Title: Targeted metabolites in maize leaves infected with Cochliobolus heterostrophus at 28°C

Fourteen-day-old maize plants at 28°C were spot-inoculated on the third leaf with spores of Cochliobolus heterostrophus, the fungus that causes southern leaf blight, and the leaves were harvested 72 hours later. Extracts were analysed by reversed-phase UHPLC-Orbitrap mass spectrometry in positive mode against a library of pure standards. The sampled leaf contains both plant and fungal tissue around the lesions.

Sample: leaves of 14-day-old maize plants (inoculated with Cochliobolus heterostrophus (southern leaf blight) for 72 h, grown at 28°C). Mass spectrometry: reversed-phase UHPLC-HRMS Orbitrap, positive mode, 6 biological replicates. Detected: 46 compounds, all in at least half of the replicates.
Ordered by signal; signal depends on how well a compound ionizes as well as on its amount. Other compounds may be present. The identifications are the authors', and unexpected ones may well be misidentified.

Glutamic acid
Alanine
Pyruvic acid
Tyrosine
Glutamine
Phenylalanine
Leucine
Isoleucine
Proline
Glucosamine
p-Coumaric acid
Asparagine
Isocitric acid
Threonine
Ferulic acid
Aspartic acid
Anthranilic acid
Malic acid
Histidine
Tryptophan
Methionine
Arginine
Glyceraldehyde
Serine
Lysine
NAD+
Naringenin
AMP
Glycine
Fructose 6-phosphate
13-KODE
Chlorogenic acid
12-OPDA
2-Benzoxazolinone
cis-Aconitic acid
Succinic acid
Linoleic acid
3-Phosphoglyceric acid
13-HOTrE
Glutathione
myo-Inositol
Abscisic acid
Zeatin
Glyceric acid
Indole-3-butyric acid
Methionine sulfone

Amino acids again lead the list, but the phenylpropanoid p-coumaric acid ranks among the top dozen, and naringenin and chlorogenic acid are also detected. These compounds come from the phenylalanine pathway that plants commonly induce for defence. Some signal may come from the fungus itself.